Title: Giardia lamblia trophozoites: clone WBA1 compared with clone WBC6

WBA1 and WBC6 are two clones isolated independently from the same Giardia lamblia patient isolate (WB, assemblage A) and kept in culture for decades. Trophozoites of both were grown side by side in the same modified TYI-S-33 medium and their whole-cell proteomes were compared. The clones are known to differ in which variant-specific surface proteins (VSPs) cover the cell surface. WBA1 is also reported to resist antigenic switching and encystation.

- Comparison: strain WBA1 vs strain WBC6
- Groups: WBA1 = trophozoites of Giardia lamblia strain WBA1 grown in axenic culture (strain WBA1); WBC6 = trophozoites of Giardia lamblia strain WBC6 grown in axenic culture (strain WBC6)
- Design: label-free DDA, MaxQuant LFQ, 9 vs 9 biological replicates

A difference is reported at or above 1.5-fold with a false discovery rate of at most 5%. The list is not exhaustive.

Of 1455 proteins tested, 41 were higher and 71 lower in “WBA1” than in “WBC6”.

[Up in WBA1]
id	description	fold change	replicates agreeing
GL50803_221693		8800-fold	9/9
GL50803_112135		5.3-fold	9/9
GSB_151164	Major surface-labeled trophozoite antigen	3.1-fold	9/9
GL50803_9276		2.7-fold	8/9
GL50803_103454		2.2-fold	9/9
GSB_151658	Uncharacterized protein	1.9-fold	9/9
GL50803_17563		1.9-fold	9/9
GL50803_16914		1.7-fold	8/8
GL50803_10780	Ribosomal protein S27	1.7-fold	9/9
GL50803_11164		1.6-fold	9/9
GL50803_25238		1.6-fold	9/9
GSB_17395	LSU ribosomal protein, L18p/L5e family	1.6-fold	6/8
GL50803_17354		1.6-fold	6/6
GL50803_16731		1.5-fold	9/9

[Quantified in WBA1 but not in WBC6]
id	description	replicates detected
GL50803_137608		9/9
GL50803_17476		9/9
GL50803_16318		9/9
GSB_137712	MSP domain-containing protein	8/9
GSB_152721	Protein kinase NEK family protein	9/9
GL50803_17243		9/9
GL50803_15344		8/9
GL50803_10238		9/9
GL50803_41942		9/9
GL50803_15305		9/9
GL50803_96570		9/9
GL50803_11554		9/9
GL50803_17566		9/9
GL50803_10522		9/9
GSB_17011	Uncharacterized protein	9/9
GL50803_92031		9/9
GL50803_11309		9/9
GL50803_21498		9/9
GL50803_6377		9/9
GL50803_14926		8/9
GL50803_37452		9/9
GSB_37452	Serine/threonine-protein kinase pctaire-1	8/9
GL50803_16371		8/9
GL50803_7723		8/9
GL50803_14045		8/9
GSB_15307	Nitroreductase family protein	9/9
GL50803_32697		9/9

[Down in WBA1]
gene or accession	name	fold change	replicates agreeing
GL50803_101074		300-fold	6/6
GL50803_137618		220-fold	9/9
GSB_10885	4-alpha-glucanotransferase / Amylo-alpha-1,6-glucosidase	3.5-fold	9/9
GL50803_137606		2.6-fold	7/7
GL50803_5800		2.5-fold	9/9
GL50803_8245		2.4-fold	9/9
GL50803_137733		2.4-fold	9/9
GSB_10778	Uncharacterized protein	2.2-fold	8/8
GL50803_14521		2.1-fold	9/9
GL50803_11521		2.1-fold	8/8
GSB_15127	deoxyribose-phosphate aldolase	2.1-fold	9/9
GL50803_2834		2.1-fold	9/9
GL50803_8377		2-fold	5/5
GL50803_3331		1.9-fold	9/9
GL50803_29307		1.8-fold	9/9
GL50803_9916		1.8-fold	7/7
GL50803_86600		1.8-fold	9/9
GSB_41927	Uncharacterized protein	1.7-fold	3/3
GSB_14759	6-phosphogluconate dehydrogenase, decarboxylating	1.7-fold	9/9
GL50803_16678		1.7-fold	9/9
GL50803_10609		1.7-fold	9/9
GL50803_22677		1.7-fold	9/9
GL50803_15535		1.7-fold	7/7
GL50803_5942		1.7-fold	9/9
GSB_16311	Centromere/microtubule binding protein cbf5	1.7-fold	9/9
GL50803_16363		1.6-fold	9/9
GL50803_3042		1.6-fold	9/9
GL50803_17055		1.6-fold	9/9
GL50803_15251		1.6-fold	9/9
GL50803_32312		1.6-fold	8/9
GL50803_17579		1.6-fold	8/9
GL50803_9573		1.6-fold	9/9
GL50803_14174		1.6-fold	5/5
GL50803_8038		1.6-fold	9/9
GL50803_9355		1.6-fold	9/9
GL50803_8444		1.6-fold	9/9
GL50803_8360		1.6-fold	9/9
GL50803_17000		1.5-fold	9/9
GL50803_10885		1.5-fold	9/9
GL50803_4236		1.5-fold	9/9
GL50803_15213		1.5-fold	8/8
GL50803_7414		1.5-fold	9/9
GSB_10612	Serine/threonine-protein phosphatase 2A activator	1.5-fold	2/2
GL50803_96818		1.5-fold	9/9
GL50803_13747		1.5-fold	9/9

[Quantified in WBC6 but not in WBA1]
id	name	replicates detected
GL50803_113797		9/9
GL50803_137613		9/9
GL50803_116477		9/9
GL50803_14586		9/9
GL50803_113450		9/9
GL50803_5435		9/9
GL50803_137612		9/9
GL50803_5812		9/9
GL50803_119707		9/9
GL50803_137617		9/9
GL50803_114674		9/9
GL50803_33279		9/9
GL50803_103992		9/9
GL50803_41472		9/9
GSB_14745	Ankyrin repeat protein	9/9
GSB_11397	T-complex protein 1, beta subunit	9/9
GL50803_11342		9/9
GSB_22677	nitroreductase Fd-NR2	9/9
GSB_23634	Uncharacterized protein	9/9
GL50803_13194		9/9
GL50803_9376		8/9
GL50803_102710		8/9
GSB_150104	UBR-type domain-containing protein	9/9
GSB_16729	Uncharacterized protein	9/9
GL50803_16037		9/9
GL50803_27887		8/9

The largest differences involve surface antigens. GL50803_221693, corresponding to VSPA6, is thousands of times higher in WBA1. Several VSPs that dominate WBC6, including GL50803_101074 (VSP9B10A-like), GL50803_137618, GL50803_113797 (TSA417) and GL50803_137613, are far lower or not detected in WBA1. Each clone's nine replicates are three cultures, each injected three times, not nine independent samples.